**Glypican-1 (GPC1), Sus scrofa**

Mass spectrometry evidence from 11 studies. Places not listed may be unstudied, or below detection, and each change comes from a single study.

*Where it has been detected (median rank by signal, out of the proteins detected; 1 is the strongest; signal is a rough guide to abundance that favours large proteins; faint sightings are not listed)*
  longissimus dorsi muscle | rank 700 of 5100 (1 study)
  cerebrospinal fluid | rank 490 of 740 (1 study)
  fermented sausage (Sus scrofa with Lactococcus lactis) | rank 800 of 1900 (1 study)
  blood plasma | rank 620 of 1000 (1 study)
  left atrium | rank 1400 of 5200 (1 study)
  pituitary gland | rank 1600 of 6400 (1 study)
  right atrium | rank 1700 of 5200 (1 study)
  left ventricle | rank 1900 of 5000 (1 study)
  skeletal muscle | rank 1500 of 3000 (1 study)
  right ventricle | rank 2000 of 5000 (1 study)
  granulosa cells | rank 1900 of 4300 (1 study)
  caudate nucleus | rank 2300 of 5100 (1 study)
  cerebral cortex | rank 2400 of 4600 (1 study)
  anterior pituitary cells | rank 2800 of 6400 (1 study)
  pancreas | rank 4100 of 6900 (1 study)

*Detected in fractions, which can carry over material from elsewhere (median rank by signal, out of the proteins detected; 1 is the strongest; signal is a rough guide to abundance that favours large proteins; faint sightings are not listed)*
  gastric parietal cells, tubulovesicles | rank 250 of 2400 (1 study)

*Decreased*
  6 months vs 0 months old, large-body Lijiang pigs — longissimus dorsi muscle of large-body Lijiang pigs — 2x (n=3)
  6 months vs 0 months old, small-body Lijiang pigs — longissimus dorsi muscle of small-body Lijiang pigs — 1.9x (n=3)